Pseudomonas aeruginosa Iron-sulfur cluster carrier protein (PA3481)

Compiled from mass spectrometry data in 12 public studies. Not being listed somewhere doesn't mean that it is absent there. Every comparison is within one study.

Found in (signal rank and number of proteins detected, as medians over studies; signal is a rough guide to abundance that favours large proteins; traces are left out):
cultured cells	no. 710 of 2800 (9 studies, middle half 560 to 880)
intracellular in epithelial cells (Pseudomonas aeruginosa with Homo sapiens)	no. 1000 of 4200 (1 study)
cultured cells (Pseudomonas aeruginosa with Pseudomonas phage phiKZ)	no. 900 of 3000 (2 studies, 750 to 1000)
cultured cells (Pseudomonas aeruginosa with Pseudomonas phage WCHPA-P1)	no. 1100 of 3400 (1 study)

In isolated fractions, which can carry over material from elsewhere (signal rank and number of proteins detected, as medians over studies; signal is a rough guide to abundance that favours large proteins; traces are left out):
cultured cells, soluble fraction	no. 540 of 2200 (1 study)